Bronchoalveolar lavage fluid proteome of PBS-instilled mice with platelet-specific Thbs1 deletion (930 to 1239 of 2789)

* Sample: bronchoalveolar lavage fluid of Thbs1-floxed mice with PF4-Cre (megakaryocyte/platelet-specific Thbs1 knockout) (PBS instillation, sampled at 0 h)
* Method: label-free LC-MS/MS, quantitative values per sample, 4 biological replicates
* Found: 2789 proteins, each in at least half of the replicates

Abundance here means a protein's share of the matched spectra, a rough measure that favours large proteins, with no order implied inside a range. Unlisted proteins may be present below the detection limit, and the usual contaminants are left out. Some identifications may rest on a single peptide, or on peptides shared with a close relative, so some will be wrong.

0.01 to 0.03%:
Alpha-1B-glycoprotein (A1bg); Active breakpoint cluster region-related protein (Abr); Complex I assembly factor ACAD9, mitochondrial (Acad9); Very long-chain specific acyl-CoA dehydrogenase, mitochondrial (Acadvl); Alpha-centractin (Actr1a); Acylphosphatase-2 (Acyp2); Adhesion G protein-coupled receptor F5 (Adgrf5); Apoptosis-inducing factor 1, mitochondrial (Aifm1); Aldehyde dehydrogenase family 16 member A1 (Aldh16a1); Pancreatic alpha-amylase 2a5 (Amy2a5); AP-2 complex subunit alpha-2 (Ap2a2).
AP-3 complex subunit delta-1 (Ap3d1); Amyloid-beta precursor protein (App); DCC-interacting protein 13-beta (Appl2); Rho GDP-dissociation inhibitor 2 (Arhgdib); Rho guanine nucleotide exchange factor 1 (Arhgef1); ADP-ribosylation factor-like protein 3 (Arl3); Actin-related protein 2/3 complex subunit 3 (Arpc3); Beta-arrestin-1 (Arrb1); Tether containing UBX domain for GLUT4 (Aspscr1); Atlastin-3 (Atl3); Sodium/potassium-transporting ATPase subunit beta-1 (Atp1b1).
Sarcoplasmic/endoplasmic reticulum calcium ATPase 3 (Atp2a3); ATP synthase F(1) complex subunit gamma, mitochondrial (Atp5f1c); ATP synthase peripheral stalk subunit b, mitochondrial (Atp5pb); ATP synthase peripheral stalk subunit OSCP, mitochondrial (Atp5po); V-type proton ATPase subunit E 1 (Atp6v1e1); Ataxin-10 (Atxn10); Brain acid soluble protein 1 (Basp1); Bisphosphoglycerate mutase (Bpgm); Carbonic anhydrase 1 (Ca1); Calcyclin-binding protein (Cacybp); Multifunctional protein CAD (Cad).
Cell adhesion molecule 1 (Cadm1); Calmodulin-1 (Calm1); F-actin-uncapping protein LRRC16A (Carmil1); Cysteine--tRNA ligase, cytoplasmic (Cars1); Caspase-3 (Casp3); Caspase-8 (Casp8); Copper chaperone for superoxide dismutase (Ccs); CD2-associated protein (Cd2ap); CD44 antigen (Cd44); CD5 antigen-like (Cd5l); Serine/threonine-protein kinase MRCK gamma (Cdc42bpg).
Cadherin-1 (Cdh1); Cadherin-13 (Cdh13); Liver carboxylesterase 1 (Ces1); Cofilin-2 (Cfl2); Cingulin (Cgn); Charged multivesicular body protein 2a (Chmp2a); Charged multivesicular body protein 2b (Chmp2b); Charged multivesicular body protein 4b (Chmp4b); Creatine kinase U-type, mitochondrial (Ckmt1); CCHC-type zinc finger nucleic acid binding protein (Cnbp); Bifunctional coenzyme A synthase (Coasy).
Collagen alpha-1(VI) chain (Col6a1); COP9 signalosome complex subunit 3 (Cops3); COP9 signalosome complex subunit 4 (Cops4); Cold shock domain-containing protein E1 (Csde1); Cullin-3 (Cul3); Cullin-5 (Cul5); Cytochrome b5 (Cyb5a); CYFIP-related Rac1 interactor A (Cyria); CXXC motif containing zinc binding protein (Czib); Death-associated protein kinase 2 (Dapk2); Lipoamide acyltransferase component of branched-chain alpha-keto acid dehydrogenase complex, mitochondrial (Dbt).
Protein DDI1 homolog 2 (Ddi2); Density-regulated protein (Denr); Trans-1,2-dihydrobenzene-1,2-diol dehydrogenase (Dhdh); Dynein axonemal heavy chain 5 (Dnah5); DnaJ homolog subfamily C member 7 (Dnajc7); Dynamin-1-like protein (Dnm1l); Aspartyl aminopeptidase (Dnpep); Dual specificity protein phosphatase 3 (Dusp3); Cytoplasmic dynein 1 intermediate chain 2 (Dync1i2); Cytoplasmic dynein 1 light intermediate chain 1 (Dync1li1); Cytoplasmic dynein 1 light intermediate chain 2 (Dync1li2).
Ethylmalonyl-CoA decarboxylase (Echdc1); Enoyl-CoA delta isomerase 1, mitochondrial (Eci1); Extracellular matrix protein 1 (Ecm1); EF-hand domain-containing protein D2 (Efhd2); EH domain-containing protein 4 (Ehd4); Eukaryotic translation initiation factor 2 subunit 2 (Eif2s2); Eukaryotic translation initiation factor 3 subunit D (Eif3d); Eukaryotic translation initiation factor 3 subunit E (Eif3e); Eukaryotic translation initiation factor 3 subunit G (Eif3g); Eukaryotic translation initiation factor 3 subunit I (Eif3i); Eukaryotic translation initiation factor 3 subunit L (Eif3l).
Eukaryotic translation initiation factor 5 (Eif5); Eukaryotic translation initiation factor 5B (Eif5b); Epidermal growth factor receptor kinase substrate 8-like protein 1 (Eps8l1); Eukaryotic peptide chain release factor subunit 1 (Etf1); Ena/VASP-like protein (Evl); Coagulation factor XIII B chain (F13b); Coagulation factor VII (F7); Fatty acid-binding protein, liver (Fabp1); Phenylalanine--tRNA ligase beta subunit (Farsb); rRNA 2'-O-methyltransferase fibrillarin (Fbl); Farnesyl pyrophosphate synthase (Fdps).
Fermitin family homolog 3 (Fermt3); Fibroblast growth factor 1 (Fgf1); Fibroblast growth factor receptor 2 (Fgfr2); Ferritin heavy chain (Fth1); N-acetylgalactosamine kinase (Galk2); Growth arrest-specific protein 6 (Gas6); Glutamine amidotransferase-like class 1 domain-containing protein 3, mitochondrial (Gatd3); Gamma-glutamyl hydrolase (Ggh); PDZ domain-containing protein GIPC2 (Gipc2); Guanine nucleotide-binding protein subunit alpha-13 (Gna13); Guanine nucleotide-binding protein G(i) subunit alpha-3 (Gnai3).
Guanine nucleotide-binding protein G(s) subunit alpha isoforms short (Gnas); Guanine nucleotide-binding protein-like 1 (Gnl1); Glucosamine-6-phosphate deaminase 1 (Gnpda1); Glycerol-3-phosphate dehydrogenase, mitochondrial (Gpd2); Glutathione S-transferase A2 (Gsta2); Glutathione S-transferase kappa 1 (Gstk1); Glutathione S-transferase Mu 3 (Gstm3); Maleylacetoacetate isomerase (Gstz1); H-2 class II histocompatibility antigen, A beta chain (H2-Ab1); Factor VII-activating protease (Habp2); Trifunctional enzyme subunit beta, mitochondrial (Hadhb).
Hepatoma-derived growth factor (Hdgf); Haloacid dehalogenase-like hydrolase domain-containing protein 2 (Hdhd2); 3-hydroxyisobutyrate dehydrogenase, mitochondrial (Hibadh); 3-hydroxyisobutyryl-CoA hydrolase, mitochondrial (Hibch); Adenosine 5'-monophosphoramidase HINT1 (Hint1); Signal peptide peptidase (Hm13); Heterogeneous nuclear ribonucleoprotein D0 (Hnrnpd); Hippocalcin-like protein 1 (Hpcal1); Estradiol 17-beta-dehydrogenase 11 (Hsd17b11); 10 kDa heat shock protein, mitochondrial (Hspe1); Basement membrane-specific heparan sulfate proteoglycan core protein (Hspg2).
Hydroxylysine kinase (Hykk); Interferon-induced 35 kDa protein homolog (Ifi35); Insulin-like growth factor-binding protein complex acid labile subunit (Igfals); Type II inositol 1,4,5-trisphosphate 5-phosphatase (Inpp5b); Importin-7 (Ipo7); Isochorismatase domain-containing protein 1 (Isoc1); IST1 homolog (Ist1); Integrin alpha-X (Itgax); Inosine triphosphate pyrophosphatase (Itpa); Isovaleryl-CoA dehydrogenase, mitochondrial (Ivd); Endoribonuclease LACTB2 (Lactb2).
Leucine--tRNA ligase, cytoplasmic (Lars1); LIM and calponin homology domains-containing protein 1 (Limch1); Vesicular integral-membrane protein VIP36 (Lman2); Lon protease homolog, mitochondrial (Lonp1); Lipopolysaccharide-responsive and beige-like anchor protein (Lrba); Lymphocyte-specific protein 1 (Lsp1); Leucine zipper transcription factor-like protein 1 (Lztfl1); Amine oxidase [flavin-containing] B (Maob); Dual specificity mitogen-activated protein kinase kinase 1 (Map2k1); Dual specificity mitogen-activated protein kinase kinase 3 (Map2k3); Mitogen-activated protein kinase 12 (Mapk12).
Mitogen-activated protein kinase 14 (Mapk14); Methionine--tRNA ligase, cytoplasmic (Mars1); Methylcrotonoyl-CoA carboxylase subunit alpha, mitochondrial (Mccc1); Methionine aminopeptidase 1 (Metap1); Major urinary protein 3 (Mup3); Unconventional myosin-XVIIIa (Myo18a); Unconventional myosin-Id (Myo1d); Unconventional myosin-Ie (Myo1e); Unconventional myosin-VI (Myo6); N-acetyl-D-glucosamine kinase (Nagk); Nucleosome assembly protein 1-like 1 (Nap1l1).
Nucleosome assembly protein 1-like 4 (Nap1l4); Alpha-soluble NSF attachment protein (Napa); Nicotinate phosphoribosyltransferase (Naprt); Neutral cholesterol ester hydrolase 1 (Nceh1); Nck-associated protein 1 (Nckap1); Nischarin (Nisch); Omega-amidase NIT2 (Nit2); Nucleolar protein 56 (Nop56); Probable aminopeptidase NPEPL1 (Npepl1); Cytosolic purine 5'-nucleotidase (Nt5c2); Alpha-1-acid glycoprotein 1 (Orm1).
Alpha-1-acid glycoprotein 2 (Orm2); Oxysterol-binding protein-related protein 6 (Osbpl6); Serine/threonine-protein kinase OSR1 (Oxsr1); Ig kappa chain V-II region 26-10 (P01631); Ig kappa chain V-V region HP R16.7 (P01644); Ig heavy chain V-III region J606 (P01801); Ig heavy chain V region 5-84 (P18525); Ig heavy chain V region 6.96 (P18528); P2X purinoceptor 4 (P2rx4); InaD-like protein (Patj); Propionyl-CoA carboxylase alpha chain, mitochondrial (Pcca).
Protein-L-isoaspartate(D-aspartate) O-methyltransferase (Pcmt1); N-acetylmuramoyl-L-alanine amidase (Pglyrp2); Glucose 1,6-bisphosphate synthase (Pgm2l1); Membrane-associated progesterone receptor component 2 (Pgrmc2); Prohibitin 1 (Phb1); 14 kDa phosphohistidine phosphatase (Phpt1); Plakophilin-1 (Pkp1); Plexin-B2 (Plxnb2); Phosphomannomutase 2 (Pmm2); Serum paraoxonase/arylesterase 1 (Pon1); Phosphopantothenate--cysteine ligase (Ppcs).
Peptidyl-prolyl cis-trans isomerase C (Ppic); Periplakin (Ppl); Protein phosphatase 1 regulatory subunit 12A (Ppp1r12a); cAMP-dependent protein kinase type II-alpha regulatory subunit (Prkar2a); Protein kinase C delta type (Prkcd); Glucosidase 2 subunit beta (Prkcsh); Major prion protein (Prnp); Phosphoribosyl pyrophosphate synthase-associated protein 2 (Prpsap2); Prosaposin (Psap); Phosphoserine aminotransferase (Psat1); Proteasome subunit beta type-10 (Psmb10).
Proteasome subunit beta type-2 (Psmb2); Proteasome subunit beta type-6 (Psmb6); 26S proteasome regulatory subunit 4 (Psmc1); 26S proteasome regulatory subunit 6B (Psmc4); 26S proteasome regulatory subunit 8 (Psmc5); 26S proteasome non-ATPase regulatory subunit 13 (Psmd13); 26S proteasome non-ATPase regulatory subunit 4 (Psmd4); Polypyrimidine tract-binding protein 1 (Ptbp1); Inactive tyrosine-protein kinase 7 (Ptk7); Serine/threonine-protein phosphatase 2A activator (Ptpa); 6-pyruvoyl tetrahydrobiopterin synthase (Pts).
Transcriptional activator protein Pur-alpha (Pura); Ras-related protein Rab-11B (Rab11b); Ras-related protein Rab-12 (Rab12); Ras-related protein Rab-18 (Rab18); Ras-related protein Rab-3D (Rab3d); Ras-related protein Rab-5C (Rab5c); Ras-related protein Rab-6A (Rab6a); Ras-related protein Rab-7a (Rab7a); UV excision repair protein RAD23 homolog B (Rad23b); 2-iminobutanoate/2-iminopropanoate deaminase (Rida); Large ribosomal subunit protein eL15 (Rpl15).
Large ribosomal subunit protein eL18 (Rpl18); Large ribosomal subunit protein uL24 (Rpl26); Large ribosomal subunit protein eL28 (Rpl28); Large ribosomal subunit protein uL29 (Rpl35); Large ribosomal subunit protein eL33 (Rpl35a); Large ribosomal subunit protein eL38 (Rpl38); Large ribosomal subunit protein uL2 (Rpl8); Large ribosomal subunit protein uL6 (Rpl9); Large ribosomal subunit protein uL10 (Rplp0); Large ribosomal subunit protein P2 (Rplp2); Dolichyl-diphosphooligosaccharide--protein glycosyltransferase subunit 2 (Rpn2).
Small ribosomal subunit protein uS15 (Rps13); Small ribosomal subunit protein eS17 (Rps17); Small ribosomal subunit protein eS21 (Rps21); Small ribosomal subunit protein eS28 (Rps28); Small ribosomal subunit protein uS7 (Rps5); Small ribosomal subunit protein eS7 (Rps7); RNA-splicing ligase RtcB homolog (Rtcb); RuvB-like 2 (Ruvbl2); Protein S100-A11 (S100a11); Protein S100-A9 (S100a9); Lysosome membrane protein 2 (Scarb2).
Secernin-1 (Scrn1); Protein SEC13 homolog (Sec13); Vesicle-trafficking protein SEC22b (Sec22b); Protein transport protein Sec61 subunit alpha isoform 1 (Sec61a1); Septin-2 (Septin2); Septin-9 (Septin9); Protein Z-dependent protease inhibitor (Serpina10); SH3 domain-binding glutamic acid-rich-like protein 3 (Sh3bgrl3); Tyrosine-protein phosphatase non-receptor type substrate 1 (Sirpa); Solute carrier family 25 member 3 (Slc25a3); Sorting nexin-1 (Snx1).
Sortilin (Sort1); sp.SPA.STAA8; SPARC-like protein 1 (Sparcl1); Spectrin alpha chain, erythrocytic 1 (Spta1); Spectrin beta chain, erythrocytic (Sptb); Signal recognition particle subunit SRP68 (Srp68); START domain-containing protein 10 (Stard10); Serine-threonine kinase receptor-associated protein (Strap); Dolichyl-diphosphooligosaccharide--protein glycosyltransferase subunit STT3A (Stt3a); Succinate--CoA ligase [ADP-forming] subunit beta, mitochondrial (Sucla2); Heterogeneous nuclear ribonucleoprotein Q (Syncrip).
Serine/threonine-protein kinase TAO3 (Taok3); TAR DNA-binding protein 43 (Tardbp); Transcription elongation factor A protein 1 (Tcea1); Very-long-chain enoyl-CoA reductase (Tecr); Thrombospondin-3 (Thbs3); Threonine synthase-like 2 (Thnsl2); Tight junction protein 2 (Tjp2); Transmembrane emp24 domain-containing protein 10 (Tmed10); Lamina-associated polypeptide 2, isoforms beta/delta/epsilon/gamma (Tmpo); Transportin-2 (Tnpo2); Mitochondrial import receptor subunit TOM34 (Tomm34).
Tripeptidyl-peptidase 1 (Tpp1); Heat shock protein 75 kDa, mitochondrial (Trap1); Tripartite motif-containing protein 16 (Trim16); CCA tRNA nucleotidyltransferase 1, mitochondrial (Trnt1); Translin-associated protein X (Tsnax); Tetraspanin-8 (Tspan8); Thioredoxin domain-containing protein 17 (Txndc17); NEDD8-activating enzyme E1 catalytic subunit (Uba3); Ubiquitin-conjugating enzyme E2 D3 (Ube2d3); Ubiquitin-conjugating enzyme E2 L3 (Ube2l3); NEDD8-conjugating enzyme Ubc12 (Ube2m).
Protein unc-45 homolog A (Unc45a); General vesicular transport factor p115 (Uso1); Ubiquitin carboxyl-terminal hydrolase 15 (Usp15); Ubiquitin carboxyl-terminal hydrolase 4 (Usp4); Synaptic vesicle membrane protein VAT-1 homolog (Vat1); Non-selective voltage-gated ion channel VDAC3 (Vdac3); Intermembrane lipid transfer protein VPS13C (Vps13c); Vacuolar protein sorting-associated protein 26A (Vps26a); Vacuolar protein-sorting-associated protein 36 (Vps36); WW domain-binding protein 2 (Wbp2); Y-box-binding protein 1 (Ybx1).
Zinc finger C2HC domain-containing protein 1A (Zc2hc1a); Zyxin (Zyx).